Rattus norvegicus Nfu1 – NFU1 iron-sulfur cluster scaffold homolog, mitochondrial

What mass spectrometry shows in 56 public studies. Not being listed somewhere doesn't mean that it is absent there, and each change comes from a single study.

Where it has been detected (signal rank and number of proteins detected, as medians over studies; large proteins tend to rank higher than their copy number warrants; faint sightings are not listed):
- atrial cardiomyocytes — no. 480 of 4400 (1 study)
- heart left ventricle — no. 830 of 3300 (5 studies, 480 to 2300)
- left ventricle — no. 1100 of 5400 (1 study)
- heart — no. 1000 of 4300 (8 studies, middle half 890 to 1200)
- glomerulus — no. 1300 of 6200 (1 study)
- right ventricle — no. 1300 of 5300 (1 study)
- NR8383 cells — no. 1400 of 6000 (1 study)
- kidney tubules — no. 1400 of 5900 (1 study)
- right atrium — no. 1500 of 5700 (1 study)
- kidney — no. 1800 of 7300 (3 studies, 1600 to 2300)
- cardiomyocytes — no. 1400 of 4000 (3 studies, 1100 to 1400)
- brain — no. 1700 of 6100 (2 studies, 1400 to 2000)
- left atrium — no. 1600 of 5600 (1 study)
- INS-1 cells — no. 1600 of 5000 (1 study)
- cerebellar white matter — no. 1600 of 4900 (1 study)
- spinal cord — no. 2000 of 6700 (2 studies, 1400 to 2600)
- cerebellum molecular layer — no. 1800 of 5100 (1 study)
- cerebral cortex — no. 1700 of 3900 (1 study)
- medial prefrontal cortex — no. 1800 of 4500 (1 study)
- submandibular gland — no. 1900 of 4700 (1 study)
- hippocampus — no. 2300 of 6800 (4 studies, 1600 to 3100)
- Sertoli cells — no. 1800 of 4400 (1 study)
- astrocytes — no. 1700 of 3700 (1 study)
- bone marrow mesenchymal stromal cells — no. 2400 of 7300 (1 study)
- nucleus accumbens — no. 2200 of 5900 (2 studies, 2100 to 2300)
- thymus — no. 1800 of 3800 (1 study)
- spermatocytes — no. 2000 of 4300 (1 study)
- prostate — no. 1900 of 3900 (1 study)
- testis — no. 2300 of 5600 (1 study)
- cortical neurons — no. 1900 of 3300 (2 studies, 1200 to 2500)
- RCS cells — no. 2000 of 3400 (1 study)
- liver — no. 2200 of 4100 (5 studies, 1600 to 2600)
- spermatids — no. 2300 of 4200 (1 study)
- primitive heart tube — no. 3200 of 7100 (1 study)
- lung — no. 3300 of 7600 (2 studies)
- INS-1E cells — no. 3800 of 10000 (1 study)
- medial amygdala — no. 2700 of 4500 (1 study)
- frontal cortex — no. 3300 of 5800 (2 studies, 2400 to 4200)
- heart primordium — no. 3900 of 7200 (1 study)
- neurointermediate lobe of pituitary — no. 4300 of 7400 (2 studies, 4000 to 4600)

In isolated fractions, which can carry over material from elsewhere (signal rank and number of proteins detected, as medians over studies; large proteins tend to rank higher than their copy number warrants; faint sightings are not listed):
- INS-1E cells, membranes — no. 1600 of 9300 (1 study)

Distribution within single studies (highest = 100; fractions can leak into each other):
- fractions of INS-1E cells: membranes 100, whole 35, nucleus 17, cytoplasm 3

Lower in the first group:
- Tbx18 transduction vs GFP transduction [neonatal rat ventricular myocytes in culture]: 1.5x (n=5)

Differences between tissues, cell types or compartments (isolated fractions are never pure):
- cardiac fibroblasts vs cardiomyocytes [Rattus norvegicus]: 2.6x lower (n=3)
- cytoplasm vs total lysate [Rattus norvegicus INS-1E cells]: 14x lower (n=3)
- membrane fraction vs total lysate [Rattus norvegicus INS-1E cells]: 2.4x higher (n=3)
- nucleus vs total lysate [Rattus norvegicus INS-1E cells]: 2x lower (n=3)
- lung vs kidney [Rattus norvegicus]: 2x lower (n=4)